Title: Saccharomyces cerevisiae NEDD8-conjugating enzyme UBC12 (UBC12)

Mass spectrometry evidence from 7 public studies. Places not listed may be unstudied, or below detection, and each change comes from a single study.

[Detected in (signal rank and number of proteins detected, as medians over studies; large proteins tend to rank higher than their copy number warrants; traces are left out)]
cultured cells	rank 2600 of 4200 (5 studies, 1600 to 3900)

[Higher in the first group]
nitrogen limitation (C/N 50) vs carbon limitation [Saccharomyces cerevisiae chemostat cultures at dilution rate 0.2 per hour]: 1.4× (n=2)
rrp6 deletion vs wild type, both naive [Saccharomyces cerevisiae BY4741 rrp6 deletion cells vs Saccharomyces cerevisiae BY4741 wild-type cells]: 1.5× (n=4)

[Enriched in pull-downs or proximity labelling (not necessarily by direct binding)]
HA-PUB1 WT pull-down vs background control pull-down [anti-HA pull-downs from Saccharomyces cerevisiae cell lysates]: 3.9× (n=5)
HA-PUB1 mutant N pull-down vs background control pull-down [anti-HA pull-downs from Saccharomyces cerevisiae cell lysates]: 4.4× (n=5)